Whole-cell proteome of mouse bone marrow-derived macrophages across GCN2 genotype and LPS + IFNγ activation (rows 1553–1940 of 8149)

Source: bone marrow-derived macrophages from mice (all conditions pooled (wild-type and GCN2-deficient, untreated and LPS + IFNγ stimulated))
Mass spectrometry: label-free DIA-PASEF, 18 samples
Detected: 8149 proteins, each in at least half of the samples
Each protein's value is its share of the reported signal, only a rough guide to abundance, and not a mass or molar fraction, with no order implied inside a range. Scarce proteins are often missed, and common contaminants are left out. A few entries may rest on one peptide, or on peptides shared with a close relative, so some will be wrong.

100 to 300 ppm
Afadin (Afdn) [Q9QZQ1]
Aly/REF export factor 2 (Alyref2) [G3X9I4]
AMP deaminase 2 (Ampd2) [Q9DBT5]
AMP deaminase (Ampd3) [A0A1L1SRX2]
ADP-ribosylation factor 5 (Arf5) [P84084]
Rho guanine nucleotide exchange factor 1 (Arhgef1) [Q61210]
UPF0696 protein C11orf68 homolog (Bles03) [Q8VD62]
Basigin (Bsg) [P18572]
Complement C1q subcomponent subunit C (C1qc) [Q02105]
C3a anaphylatoxin chemotactic receptor (C3ar1) [O09047]
Calcium/calmodulin-dependent protein kinase type II subunit delta (Camk2d) [Q6PHZ2]
Chromobox protein homolog 3 (Cbx3) [P23198]
Cell division cycle and apoptosis regulator protein 1 (Ccar1) [Q8CH18]
Tumor necrosis factor receptor superfamily member 5 (Cd40) [P27512]
Cyclin-dependent kinase 4 inhibitor C (Cdkn2c) [Q60772]
Clathrin interactor 1 (Clint1) [Q5SUH6]
Coatomer subunit zeta-1 (Copz1) [P61924]
Casein kinase II subunit alpha (Csnk2a1) [Q60737]
Catenin delta-1 (Ctnnd1) [P30999]
Cytohesin-4 (Cyth4) [Q80YW0]
Deoxycytidine kinase (Dck) [P43346]
Density-regulated protein (Denr) [Q9CQJ6]
ATP-dependent RNA helicase DHX58 (Dhx58) [Q99J87]
DnaJ homolog subfamily C member 3 (Dnajc3) [Q91YW3]
Protein Dr1 (Dr1) [Q91WV0]
E3 ubiquitin-protein ligase DTX3L (Dtx3l) [Q3UIR3]
Eukaryotic translation initiation factor 3 subunit G (Eif3g) [Q9Z1D1]
Exocyst complex component 7 (Exoc7) [O35250]
Low affinity immunoglobulin gamma Fc region receptor III-A (Fcgr4) [A0A0B4J1G0]
FK506-binding protein 15 (Fkbp15) [Q6P9Q6]
Galactose mutarotase (Galm) [Q8K157]
Golgi-specific brefeldin A-resistance guanine nucleotide exchange factor 1 (Gbf1) [Q6DFZ1]
Guanylate-binding protein 3 (Gbp3) [Q61107]
Glutamine--fructose-6-phosphate aminotransferase [isomerizing] 1 (Gfpt1) [P47856]
Glycosylated lysosomal membrane protein (Glmp) [Q9JHJ3]
Glycolipid transfer protein (Gltp) [Q9JL62]
COP9 signalosome complex subunit 1 (Gps1) [G3UXW9]
G-protein-signaling modulator 3 (Gpsm3) [Q3U1Z5]
Hydroxymethylglutaryl-CoA lyase, mitochondrial (Hmgcl) [P38060]
Heterogeneous nuclear ribonucleoprotein U-like protein 1 (Hnrnpul1) [Q8VDM6]
Isoleucine--tRNA ligase, mitochondrial (Iars2) [Q8BIJ6]
Isochorismatase domain-containing protein 1 (Isoc1) [Q91V64]
Inosine triphosphate pyrophosphatase (Itpa) [Q9D892]
Intersectin-2 (Itsn2) [B2RR82]
Tyrosine-protein kinase (Jak1) [B1ASP2]
Importin subunit alpha-5 (Kpna1) [Q60960]
LIM and senescent cell antigen-like-containing domain protein 1 (Lims1) [Q99JW4]
Lysophospholipid acyltransferase 5 (Lpcat3) [Q91V01]
Leucine-rich PPR motif-containing protein, mitochondrial (Lrpprc) [Q6PB66]
Beta-mannosidase (Manba) [A0A0R4J092]
MAP kinase-activated protein kinase 3 (Mapkapk3) [Q3UMW7]
Myeloid cell nuclear differentiation antigen-like protein (Mndal) [D0QMC3]
Mitochondrial peptide methionine sulfoxide reductase (Msra) [Q9D6Y7]
Unconventional myosin-Ib (Myo1b) [P46735]
NADH dehydrogenase [ubiquinone] 1 subunit C2 (Ndufc2) [Q9CQ54]
NADH dehydrogenase [ubiquinone] iron-sulfur protein 3, mitochondrial (Ndufs3) [Q9DCT2]
Protein NipSnap homolog 3B (Nipsnap3b) [Q9CQE1]
Normal mucosa of esophagus-specific gene 1 protein (Nmes1) [Q810Q5]
NAD(P) transhydrogenase, mitochondrial (Nnt) [Q61941]
Nucleolar protein 56 (Nop56) [Q9D6Z1]
Ribosyldihydronicotinamide dehydrogenase [quinone] (Nqo2) [Q9JI75]
Cytosolic 5'-nucleotidase 3A (Nt5c3a) [Q9D020]
2'-5'-oligoadenylate synthase 3 (Oas3) [Q8VI93]
Propionyl-CoA carboxylase alpha chain, mitochondrial (Pcca) [Q91ZA3]
Prefoldin subunit 6 (Pfdn6) [Q03958]
Phosphatidylinositol 4-kinase type 2-alpha (Pi4k2a) [Q2TBE6]
Mitochondrial-processing peptidase subunit beta (Pmpcb) [Q9CXT8]
Guanine nucleotide-exchange factor SEC12 (Preb) [Q9WUQ2]
Focal adhesion kinase 1 (Ptk2) [P34152]
Glycogen phosphorylase, liver form (Pygl) [Q9ET01]
Ras-related protein Rab-21 (Rab21) [P35282]
Ras-related protein Rab-5A (Rab5a) [Q9CQD1]
Ras-related protein Rab-6A (Rab6a) [P35279]
Ran-binding protein 3 (Ranbp3) [Q9CT10]
Large ribosomal subunit protein eL29 (Rpl29) [P47915]
Scaffold attachment factor B1 (Safb) [D3YXK2]
U4/U6.U5 tri-snRNP-associated protein 1 (Sart1) [Q9Z315]
Ribosome maturation protein SBDS (Sbds) [P70122]
Protein transport protein Sec61 subunit gamma (Sec61g) [P60060]
SH3 and PX domain-containing protein 2B (Sh3pxd2b) [A2AAY5]
Shootin-1 (Shtn1) [Q8K2Q9]
Solute carrier family 15 member 4 (Slc15a4) [Q91W98]
Mitochondrial carnitine/acylcarnitine carrier protein (Slc25a20) [Q9Z2Z6]
Serine racemase (Srr) [Q9QZX7]
Signal transducer and activator of transcription 3 (Stat3) [P42227]
Serine/threonine-protein kinase 25 (Stk25) [Q9Z2W1]
Dolichyl-diphosphooligosaccharide--protein glycosyltransferase subunit STT3B (Stt3b) [Q3TDQ1]
FACT complex subunit SPT16 (Supt16h) [Q920B9]
F-box-like/WD repeat-containing protein TBL1XR1 (Tbl1xr1) [Q8BHJ5]
Mitochondrial import inner membrane translocase subunit Tim23 (Timm23) [Q9WTQ8]
Mitochondrial import inner membrane translocase subunit TIM50 (Timm50) [Q9D880]
Toll-like receptor 4 (Tlr4) [Q9QUK6]
Tumor necrosis factor (Tnf) [P06804]
Transportin-1 (Tnpo1) [Q8BFY9]
Tripeptidyl-peptidase 1 (Tpp1) [O89023]
Transformer-2 protein homolog beta (Tra2b) [P62996]
Ubiquitin-like modifier-activating enzyme 7 (Uba7) [Q9DBK7]
Cytochrome b-c1 complex subunit 7 (Uqcrb) [Q9D855]
Protein VAC14 homolog (Vac14) [Q80WQ2]
Vesicle-associated membrane protein 8 (Vamp8) [O70404]
Vacuolar protein sorting-associated protein 11 homolog (Vps11) [Q91W86]
Vacuolar protein sorting-associated protein 33A (Vps33a) [Q9D2N9]
Zinc finger CCCH-type antiviral protein 1 (Zc3hav1) [D3Z5I1]

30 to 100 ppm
AP2-associated protein kinase 1 (Aak1) [A0A571BEI2]
ATP-binding cassette sub-family D member 3 (Abcd3) [P55096]
ATP-binding cassette sub-family E member 1 (Abce1) [P61222]
Isobutyryl-CoA dehydrogenase, mitochondrial (Acad8) [Q9D7B6]
Very long-chain specific acyl-CoA dehydrogenase, mitochondrial (Acadvl) [P50544]
Acetyl-CoA acetyltransferase, cytosolic (Acat2) [Q8CAY6]
Acyl-coenzyme A thioesterase 9, mitochondrial (Acot9) [Q9R0X4]
Long-chain-fatty-acid--CoA ligase 5 (Acsl5) [Q8JZR0]
Beta-actin-like protein 2 (Actbl2) [Q8BFZ3]
Disintegrin and metalloproteinase domain-containing protein 10 (Adam10) [O35598]
Aldo-keto reductase family 1 member C13 (Akr1c13) [Q8VC28]
THO complex subunit 4 (Alyref) [O08583]
Rabankyrin-5 (Ankfy1) [Q810B6]
Methylthioribulose-1-phosphate dehydratase (Apip) [Q9WVQ5]
Apolipoprotein E (Apoe) [P08226]
Brefeldin A-inhibited guanine nucleotide-exchange protein 1 (Arfgef1) [G3X9K3]
Rho GTPase-activating protein 25 (Arhgap25) [Q8BYW1]
Rho guanine nucleotide exchange factor 6 (Arhgef6) [F6WMJ3]
ADP-ribosylation factor-like protein 11 (Arl11) [Q6P3A9]
ADP-ribosylation factor-like protein 3 (Arl3) [Q9WUL7]
cAMP-regulated phosphoprotein 19 (Arpp19) [P56212]
Activating signal cointegrator 1 complex subunit 2 (Ascc2) [Q91WR3]
Outer mitochondrial transmembrane helix translocase (Atad1) [Q9D5T0]
V-type proton ATPase subunit D (Atp6v1d) [P57746]
Bcl-2 homologous antagonist/killer (Bak1) [O08734]
Tyrosine-protein kinase BAZ1B (Baz1b) [Q9Z277]
Transcription factor BTF3 (Btf3) [Q64152]
C5a anaphylatoxin chemotactic receptor 1 (C5ar1) [P30993]
Cysteine--tRNA ligase, cytoplasmic (Cars1) [Q9ER72]
Caspase-7 (Casp7) [P97864]
E3 ubiquitin-protein ligase CBL (Cbl) [P22682]
Cell cycle and apoptosis regulator protein 2 (Ccar2) [Q8VDP4]
Early activation antigen CD69 (Cd69) [P37217]
CCAAT/enhancer-binding protein beta (Cebpb) [P28033]
Centromere-associated protein E (Cenpe) [E9QKK1]
Charged multivesicular body protein 4b (Chmp4b) [Q9D8B3]
Cytoskeleton-associated protein 4 (Ckap4) [Q8BMK4]
Chloride channel CLIC-like protein 1 (Clcc1) [Q99LI2]
Clathrin light chain B (Cltb) [Q6IRU5]
CCHC-type zinc finger nucleic acid binding protein (Cnbp) [P53996]
Protein canopy homolog 3 (Cnpy3) [Q9DAU1]
Collagen alpha-1(III) chain (Col3a1) [P08121]
COMM domain-containing protein 3 (Commd3) [Q63829]
COMM domain-containing protein 4 (Commd4) [Q9CQ02]
COP9 signalosome complex subunit 4 (Cops4) [O88544]
COP9 signalosome complex subunit 6 (Cops6) [O88545]
Carboxypeptidase D (Cpd) [O89001]
Carnitine O-palmitoyltransferase 1, liver isoform (Cpt1a) [P97742]
Complement component receptor 1-like protein (Cr1l) [Q64735]
Cold shock domain-containing protein E1 (Csde1) [Q91W50]
Macrophage colony-stimulating factor 1 receptor (Csf1r) [P09581]
Casein kinase II subunit beta (Csnk2b) [P67871]
Cleavage stimulation factor subunit 2 (Cstf2) [Q8BIQ5]
Beta-catenin-like protein 1 (Ctnnbl1) [Q9CWL8]
Pro-cathepsin H (Ctsh) [P49935]
DAZ-associated protein 1 (Dazap1) [Q9JII5]
ATP-dependent RNA helicase DDX19A (Ddx19a) [Q61655]
ATP-dependent RNA helicase DDX42 (Ddx42) [Q810A7]
DENN domain-containing protein 4C (Dennd4c) [A6H8H2]
Deoxyribose-phosphate aldolase (Dera) [Q91YP3]
ATP-dependent RNA helicase DHX15 (Dhx15) [O35286]
Protein diaphanous homolog 1 (Diaph1) [O08808]
DnaJ homolog subfamily B member 1 (Dnajb1) [Q9QYJ3]
DnaJ homolog subfamily C member 9 (Dnajc9) [Q91WN1]
Docking protein 3 (Dok3) [Q9QZK7]
Developmentally-regulated GTP-binding protein 2 (Drg2) [Q9QXB9]
Cytoplasmic dynein 1 light intermediate chain 2 (Dync1li2) [Q6PDL0]
Endothelial differentiation-related factor 1 (Edf1) [Q9JMG1]
Eukaryotic translation initiation factor 1 (Eif1) [P48024]
Eukaryotic translation initiation factor 2A (Eif2a) [Q8BJW6]
Interferon-induced, double-stranded RNA-activated protein kinase (Eif2ak2) [Q03963]
ER membrane protein complex subunit 1 (Emc1) [Q8C7X2]
Enolase-phosphatase E1 (Enoph1) [Q8BGB7]
Protein 4.1 (Epb41) [P48193]
Epidermal growth factor receptor substrate 15-like 1 (Eps15l1) [Q60902]
Erlin-2 (Erlin2) [Q8BFZ9]
Persulfide dioxygenase ETHE1, mitochondrial (Ethe1) [Q9DCM0]
Coagulation factor X (F10) [O88947]
Junctional adhesion molecule A (F11r) [O88792]
Fibulin-1 (Fbln1) [Q08879]
Fibronectin type III domain-containing protein 3B (Fndc3b) [Q6NWW9]
Glycine amidinotransferase, mitochondrial (Gatm) [Q9D964]
Guanylate-binding protein 7 (Gbp7) [Q91Z40]
Golgi to ER traffic protein 4 homolog (Get4) [Q9D1H7]
Elongation factor G, mitochondrial (Gfm1) [Q8K0D5]
Alpha-galactosidase A (Gla) [P51569]
Beta-galactosidase-1-like protein (Glb1l) [Q8VC60]
Glutaredoxin-3 (Glrx3) [Q9CQM9]
Mannose-1-phosphate guanylyltransferase regulatory subunit alpha (Gmppa) [Q922H4]
Guanine nucleotide-binding protein G(q) subunit alpha (Gnaq) [P21279]
Golgin subfamily A member 2 (Golga2) [Q921M4]
Protein GPR107 (Gpr107) [Q8BUV8]
GrpE protein homolog 1, mitochondrial (Grpel1) [Q99LP6]
Transcription initiation factor IIB (Gtf2b) [P62915]
Histone H1.0 (H1-0) [P10922]
H-2 class II histocompatibility antigen, A beta chain (H2-Ab1) [P14483]
Hepatocyte growth factor-regulated tyrosine kinase substrate (Hgs) [Q99LI8]
High mobility group protein B3 (Hmgb3) [O54879]
Heterogeneous nuclear ribonucleoprotein R (Hnrnpr) [Q8VHM5]
HCLS1-binding protein 3 (Hs1bp3) [Q3TC93]
Isocitrate dehydrogenase (Idh3b) [Q91VA7]
Immediate early response 3-interacting protein 1 (Ier3ip1) [Q9CR20]
Interferon-activated gene 207 (Ifi207) [D3Z2E7]
Interferon-induced protein with tetratricpeptide repeats 1B-like 1 (Ifit1bl1) [E9PXF7]
Immunoglobulin-binding protein 1 (Igbp1) [Q61249]
Insulin-like growth factor 2 (Igf2) [P09535]
Cation-independent mannose-6-phosphate receptor (Igf2r) [Q07113]
Immunity-related GTPase family M protein 3 (Igtp) [Q9DCE9]
Inhibitor of nuclear factor kappa-B kinase subunit beta (Ikbkb) [O88351]
Interleukin enhancer-binding factor 3 (Ilf3) [Q9Z1X4]
Importin-4 (Ipo4) [Q8VI75]
Importin-7 (Ipo7) [Q9EPL8]
Interferon regulatory factor 2-binding protein 2 (Irf2bp2) [E9Q1P8]
IST1 homolog (Ist1) [Q9CX00]
Integrin alpha-6 (Itga6) [Q61739]
Integrin alpha-V (Itgav) [P43406]
Inositol 1,4,5-trisphosphate-gated calcium channel ITPR2 (Itpr2) [Q9Z329]
Jupiter microtubule associated homolog 1 (Jpt1) [P97825]
Jupiter microtubule associated homolog 2 (Jpt2) [Q6PGH2]
La-related protein 1 (Larp1) [Q6ZQ58]
La-related protein 4 (Larp4) [Q8BWW4]
Probable leucine--tRNA ligase, mitochondrial (Lars2) [Q8VDC0]
Mitochondrial proton/calcium exchanger protein (Letm1) [Q9Z2I0]
Lipopolysaccharide-induced tumor necrosis factor-alpha factor homolog (Litaf) [Q9JLJ0]
Lysophosphatidylcholine acyltransferase 2 (Lpcat2) [Q8BYI6]
U6 snRNA-associated Sm-like protein LSm4 (Lsm4) [Q9QXA5]
U6 snRNA-associated Sm-like protein LSm6 (Lsm6) [P62313]
U6 snRNA-associated Sm-like protein LSm7 (Lsm7) [Q9CQQ8]
U6 snRNA-associated Sm-like protein LSm8 (Lsm8) [Q6ZWM4]
Putative RNA-binding protein Luc7-like 2 (Luc7l2) [Q7TNC4]
T-lymphocyte surface antigen Ly-9 (Ly9) [Q01965]
Tyrosine-protein kinase Lyn (Lyn) [P25911]
Acyl-protein thioesterase 2 (Lypla2) [Q9WTL7]
Microtubule-actin cross-linking factor 1 (Macf1) [F7ACR9]
Mitotic spindle assembly checkpoint protein MAD2A (Mad2l1) [Q9Z1B5]
Protein mago nashi homolog (Magoh) [P61327]
Dolichyl-diphosphooligosaccharide--protein glycosyltransferase subunit MAGT1 (Magt1) [Q9CQY5]
Mucosa-associated lymphoid tissue lymphoma translocation protein 1 homolog (Malt1) [Q2TBA3]
Microtubule-associated protein 1S (Map1s) [Q8C052]
Dual specificity mitogen-activated protein kinase kinase 2 (Map2k2) [Q63932]
MAP7 domain-containing protein 1 (Map7d1) [A2AJI0]
Microtubule-associated protein RP/EB family member 3 (Mapre3) [Q6PER3]
MARCKS-related protein (Marcksl1) [P28667]
DNA replication licensing factor MCM4 (Mcm4) [P49717]
DNA replication licensing factor MCM5 (Mcm5) [P49718]
Protein MEMO1 (Memo1) [Q91VH6]
Methionine aminopeptidase 2 (Metap2) [O08663]
[F-actin]-monooxygenase MICAL1 (Mical1) [Q8VDP3]
Phosphatidylinositol-3,5-bisphosphate 3-phosphatase MTMR6 (Mtmr6) [Q8VE11]
Napsin-A (Napsa) [O09043]
Nuclear autoantigenic sperm protein (Nasp) [Q99MD9]
Protein NATD1 (Natd1) [Q9DBW3]
BOS complex subunit NCLN (Ncln) [Q8VCM8]
NADH dehydrogenase [ubiquinone] 1 alpha subcomplex subunit 8 (Ndufa8) [Q9DCJ5]
NADH dehydrogenase [ubiquinone] 1 beta subcomplex subunit 7 (Ndufb7) [Q9CR61]
NADH dehydrogenase [ubiquinone] 1 beta subcomplex subunit 9 (Ndufb9) [Q9CQJ8]
NADH dehydrogenase [ubiquinone] iron-sulfur protein 4, mitochondrial (Ndufs4) [Q9CXZ1]
NADH dehydrogenase [ubiquinone] iron-sulfur protein 5 (Ndufs5) [Q99LY9]
NADH dehydrogenase [ubiquinone] flavoprotein 1, mitochondrial (Ndufv1) [Q91YT0]
Adaptin ear-binding coat-associated protein 1 (Necap1) [Q9CR95]
Nuclear factor NF-kappa-B p105 subunit (Nfkb1) [P25799]
Nuclear factor NF-kappa-B p100 subunit (Nfkb2) [Q9WTK5]
NFU1 iron-sulfur cluster scaffold homolog, mitochondrial (Nfu1) [Q9QZ23]
Nischarin (Nisch) [Q80TM9]
N-myc-interactor (Nmi) [O35309]
Probable 28S rRNA (cytosine-C(5))-methyltransferase (Nop2) [E9QN31]
RNA cytosine C(5)-methyltransferase NSUN2 (Nsun2) [Q1HFZ0]
Protein numb homolog (Numb) [Q9QZS3]
Oxysterol-binding protein 1 (Osbp) [Q3B7Z2]
Oxysterol-binding protein-related protein 9 (Osbpl9) [A2A8Z1]
Protein-arginine deiminase type-2 (Padi2) [Q08642]
Bifunctional 3'-phosphoadenosine 5'-phosphosulfate synthase 1 (Papss1) [Q60967]
Protein mono-ADP-ribosyltransferase PARP9 (Parp9) [Q8CAS9]
Phosphatidylcholine transfer protein (Pctp) [P53808]
Phosducin-like protein 3 (Pdcl3) [Q8BVF2]
Prefoldin subunit 5 (Pfdn5) [Q9WU28]
Phosphopentomutase (Pgm2) [Q7TSV4]
Phosphatidylinositol-binding clathrin assembly protein (Picalm) [Q7M6Y3]
GPI-anchor transamidase component PIGS (Pigs) [Q6PD26]
Peptidyl-prolyl cis-trans isomerase NIMA-interacting 1 (Pin1) [Q9QUR7]
Peptidyl-prolyl cis-trans isomerase NIMA-interacting 4 (Pin4) [Q9CWW6]
Phosphatidylinositol 5-phosphate 4-kinase type-2 gamma (Pip4k2c) [Q91XU3]
Serine/threonine-protein kinase N2 (Pkn2) [Q8BWW9]
Multifunctional procollagen lysine hydroxylase and glycosyltransferase LH3 (Plod3) [Q9R0E1]
DNA-directed RNA polymerase II subunit RPB3 (Polr2c) [P97760]
Peptidyl-prolyl cis-trans isomerase D (Ppid) [Q9CR16]
Peptidyl-prolyl cis-trans isomerase H (Ppih) [Q9D868]
Protein phosphatase 1H (Ppm1h) [Q3UYC0]
Protein phosphatase methylesterase 1 (Ppme1) [Q8BVQ5]
Serine/threonine-protein phosphatase 2A 56 kDa regulatory subunit gamma isoform (Ppp2r5c) [Q60996]
Calcineurin subunit B type 1 (Ppp3r1) [Q63810]
Serine/threonine-protein phosphatase 4 catalytic subunit (Ppp4c) [P97470]
Serine/threonine-protein phosphatase 6 regulatory subunit 3 (Ppp6r3) [Q922D4]
Proteasome subunit beta type-4 (Psmb4) [P99026]
Proteasome subunit beta type-9 (Psmb9) [P28076]
26S proteasome non-ATPase regulatory subunit 12 (Psmd12) [Q9D8W5]
Phosphoserine phosphatase (Psph) [Q99LS3]
Proline-serine-threonine phosphatase-interacting protein 1 (Pstpip1) [A0A0R4J0P5]
Prostaglandin reductase 2 (Ptgr2) [Q8VDQ1]
Receptor-type tyrosine-protein phosphatase alpha (Ptpra) [Q91V35]
Receptor-type tyrosine-protein phosphatase eta (Ptprj) [Q64455]
Queuosine 5'-phosphate N-glycosylase/hydrolase (QNG1) [G3X8U3]
Guanine nucleotide exchange factor for Rab-3A (Rab3il1) [Q8VDV3]
Ras-related protein Rab-9A (Rab9a) [Q9R0M6]
RAS p21 protein activator 1 (Rasa1) [E9PYG6]
Ras GTPase-activating protein 4 (Rasa4) [Q6PFQ7]
Ribonucleoprotein PTB-binding 1 (Raver1) [Q9CW46]
Recombining binding protein suppressor of hairless (Rbpj) [P31266]
Receptor expression-enhancing protein (Reep5) [G3X8R0]
Replication factor C subunit 5 (Rfc5) [Q9D0F6]
Replication protein A 70 kDa DNA-binding subunit (Rpa1) [Q8VEE4]
Large ribosomal subunit protein eL43 (Rpl37a) [P61514]
Small ribosomal subunit protein uS12 (Rps23) [P62267]
RRP12-like protein (Rrp12) [Q6P5B0]
S-adenosylmethionine-dependent nucleotide dehydratase RSAD2 (Rsad2) [Q8CBB9]
RUN and FYVE domain-containing protein 2 (Rufy2) [Q8R4C2]
Phosphatidylinositol-3-phosphatase SAC1 (Sacm1l) [Q9EP69]
Store-operated calcium entry-associated regulatory factor (Saraf) [Q8R3Q0]
Protein SEC13 homolog (Sec13) [Q9D1M0]
Splicing factor 3A subunit 1 (Sf3a1) [Q8K4Z5]
Sideroflexin-1 (Sfxn1) [Q99JR1]
Sideroflexin-3 (Sfxn3) [Q91V61]
SH3 and PX domain-containing protein 2A (Sh3pxd2a) [O89032]
NAD-dependent protein deacetylase sirtuin-2 (Sirt2) [Q8VDQ8]
Tricarboxylate transport protein, mitochondrial (Slc25a1) [Q8JZU2]
Solute carrier family 2, facilitated glucose transporter member 6 (Slc2a6) [Q3UDF0]
Large neutral amino acids transporter small subunit 2 (Slc7a8) [Q9QXW9]
SAFB-like transcription modulator (Sltm) [Q8CH25]
SWI/SNF complex subunit SMARCC1 (Smarcc1) [P97496]
U5 small nuclear ribonucleoprotein 40 kDa protein (Snrnp40) [Q6PE01]
NHP2-like protein 1 (Snu13) [Q9D0T1]
Sorting nexin-17 (Snx17) [Q8BVL3]
Sorting nexin-8 (Snx8) [Q8CFD4]
Sorbin and SH3 domain-containing protein 1 (Sorbs1) [Q62417]
Maspardin (Spg21) [Q9CQC8]
Signal peptide peptidase-like 2A (Sppl2a) [Q9JJF9]
Sequestosome-1 (Sqstm1) [Q64337]
Proto-oncogene tyrosine-protein kinase Src (Src) [P05480]
Signal recognition particle subunit SRP68 (Srp68) [Q8BMA6]
Serine/arginine-rich splicing factor 9 (Srsf9) [Q9D0B0]
Signal transducer and activator of transcription 5A (Stat5a) [P42230]
Serine/threonine-protein kinase 10 (Stk10) [O55098]
Serine/threonine-protein kinase 26 (Stk26) [Q99JT2]
Syntaxin-8 (Stx8) [O88983]
Syntaxin-binding protein 2 (Stxbp2) [Q64324]
Syntaxin-binding protein 3 (Stxbp3) [Q60770]
Surfeit locus protein 4 (Surf4) [Q64310]
Phosphoinositide 5-phosphatase (Synj1) [D3Z656]
Testin (Tes) [Q3ULB1]
Transferrin receptor protein 1 (Tfrc) [Q62351]
THO complex subunit 2 (Thoc2) [B1AZI6]
Nucleolysin TIAR (Tial1) [P70318]
TIR domain-containing adapter molecule 2 (Ticam2) [Q8BJQ4]
Transmembrane 9 superfamily member 4 (Tm9sf4) [Q8BH24]
Transmembrane p24-trafficking protein 7 (Tmed7) [D3YZZ5]
Voltage-gated monoatomic cation channel TMEM109 (Tmem109) [Q3UBX0]
Sigma intracellular receptor 2 (Tmem97) [Q8VD00]
Transmembrane and ubiquitin-like domain-containing protein 1 (Tmub1) [Q9JMG3]
TNFAIP3-interacting protein 1 (Tnip1) [Q9WUU8]
Toll-interacting protein (Tollip) [Q9QZ06]
Torsin-1A-interacting protein 2 (Tor1aip2) [Q8BYU6]
Tumor protein D54 (Tpd52l2) [Q9CYZ2]
tRNA (uracil-5-)-methyltransferase homolog A (Trmt2a) [Q8BNV1]
Tumor susceptibility gene 101 protein (Tsg101) [Q61187]
Translocator protein (Tspo) [P50637]
Tubulin alpha-1C chain (Tuba1c) [P68373]
Tubulin beta-3 chain (Tubb3) [Q9ERD7]
Ubiquitin-conjugating enzyme E2 Q2 (Ube2q2) [Q8K2Z8]
Ubiquitin-conjugating enzyme E2 Z (Ube2z) [Q3UE37]
E3 UFM1-protein ligase 1 (Ufl1) [Q8CCJ3]
Uridine phosphorylase 1 (Upp1) [P52624]
Cytochrome b-c1 complex subunit 6, mitochondrial (Uqcrh) [P99028]
Ubiquitin carboxyl-terminal hydrolase 4 (Usp4) [P35123]
Vesicle-associated membrane protein 3 (Vamp3) [P63024]
Deubiquitinating protein VCPIP1 (Vcpip1) [Q8CDG3]
Vacuolar protein-sorting-associated protein 25 (Vps25) [Q9CQ80]
Vacuolar protein sorting-associated protein 45 (Vps45) [P97390]
Vesicle transport through interaction with t-SNAREs homolog 1B (Vti1b) [O88384]
WASH complex subunit 2 (Washc2) [Q6PGL7]
WASH complex subunit 5 (Washc5) [Q8C2E7]
Xaa-Pro aminopeptidase 1 (Xpnpep1) [Q3UE92]
Xaa-Pro aminopeptidase 3 (Xpnpep3) [B7ZMP1]
Probable ribonuclease ZC3H12D (Zc3h12d) [E9QNR7]
CAAX prenyl protease 1 homolog (Zmpste24) [Q80W54]
BUB3-interacting and GLEBS motif-containing protein ZNF207 (Znf207) [Q9JMD0]